## Serum lipid changes in mice with chronic Toxoplasma gondii infection-induced cachexia (negative-mode LC-MS)

Male C57BL/6 mice were infected with ME49 Toxoplasma gondii cysts, and their serum nine weeks later was compared with serum from uninfected mice. Chronic infection in this model produces cachexia, a progressive inflammatory loss of muscle and fat with broad metabolic disturbance. Lipids were measured by reversed-phase LC-MS in negative ion mode.

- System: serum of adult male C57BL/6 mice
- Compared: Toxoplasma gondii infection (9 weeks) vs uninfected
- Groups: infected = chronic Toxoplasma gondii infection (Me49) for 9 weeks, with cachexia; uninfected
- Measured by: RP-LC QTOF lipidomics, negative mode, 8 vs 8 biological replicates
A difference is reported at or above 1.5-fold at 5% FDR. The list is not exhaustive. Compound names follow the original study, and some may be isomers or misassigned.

Of 131 compounds compared, 7 were higher and 11 lower in “infected” than in “uninfected”.

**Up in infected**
- SM 34:0 — 1.9-fold, 8/8 agree
- SM 34:1;O2 — 1.9-fold, 8/8 agree
- PC 40:4 — 1.8-fold, 8/8 agree
- Cer 34:1;O2 — 1.7-fold, 8/8 agree
- Cer 34:0;O2 — 1.7-fold, 8/8 agree
- Cer 42:0;O2 — 1.6-fold, 8/8 agree
- PC 40:6 — 1.5-fold, 8/8 agree

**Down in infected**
- LPC 20:0 — 2.2-fold, 8/8 agree
- Cer 40:2;O2 — 1.9-fold, 8/8 agree
- GlcCer 40:1;O2 — 1.9-fold, 8/8 agree
- FA 22:2 — 1.8-fold, 8/8 agree
- FA 20:1 — 1.7-fold, 8/8 agree
- Cer 40:1;O2 — 1.6-fold, 8/8 agree
- LPC 20:1 — 1.6-fold, 8/8 agree
- FA 19:0 — 1.5-fold, 8/8 agree
- SM 40:2;O2 — 1.5-fold, 8/8 agree
- FA 22:1 — 1.5-fold, 7/8 agree
- FA 20:0 — 1.5-fold, 7/8 agree

The lower side includes five long-chain free fatty acids (20:0, 20:1, 22:1, 22:2 and 19:0), together with LPC 20:0 and LPC 20:1. This fits the depletion of fat stores and of circulating non-esterified fatty acids in cachexia. On the higher side are sphingomyelins and ceramides with 34-carbon totals, Cer 42:0;O2, and the polyunsaturated phosphatidylcholines PC 40:4 and PC 40:6. Ceramides and a glucosylceramide with 40-carbon totals fell.